== CalpA Calpain-A in Drosophila melanogaster [Q11002] ==

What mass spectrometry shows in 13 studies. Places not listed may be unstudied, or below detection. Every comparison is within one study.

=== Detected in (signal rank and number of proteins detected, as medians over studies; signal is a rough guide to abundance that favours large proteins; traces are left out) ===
- S2R+ cells; no. 440 of 4200 (1 study)
- trachea; no. 300 of 700 (1 study)
- head; no. 1200 of 5300 (3 studies, 730 to 1400)
- flight muscle; no. 790 of 2200 (1 study)
- prepupa; no. 1600 of 6900 (1 study)
- whole body; no. 1500 of 4900 (2 studies, 1300 to 1600)
- testis; no. 1700 of 5700 (1 study)
- larva; no. 1700 of 5100 (2 studies, 1100 to 2200)

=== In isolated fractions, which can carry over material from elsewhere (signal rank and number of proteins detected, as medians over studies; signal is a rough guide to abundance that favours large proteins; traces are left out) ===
- S2 cells, lipid droplets; no. 330 of 4100 (1 study)
- L2-4 cells, membranes; no. 960 of 3900 (1 study)

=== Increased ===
- indirect flight muscles of adult Drosophila melanogaster; salm knockdown vs wild type: 1.6x (n=2)

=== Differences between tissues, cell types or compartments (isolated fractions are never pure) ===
- Drosophila melanogaster; jump muscle vs flight muscle: 1.7x higher (n=2)